**NDUFS8, Uncharacterized protein in Cavia porcellus**

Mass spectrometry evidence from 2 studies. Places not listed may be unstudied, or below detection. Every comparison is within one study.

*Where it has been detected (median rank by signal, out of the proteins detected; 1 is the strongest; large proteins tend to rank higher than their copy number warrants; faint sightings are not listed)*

- retina [rank 1600 of 6600 (1 study)]
- sclera [rank 2500 of 6100 (1 study)]
- choroid [rank 3000 of 6700 (1 study)]

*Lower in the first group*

- left ventricle free wall of guinea pig hearts; aortic constriction plus isoproterenol heart failure vs sham control: 1.3-fold (n=4)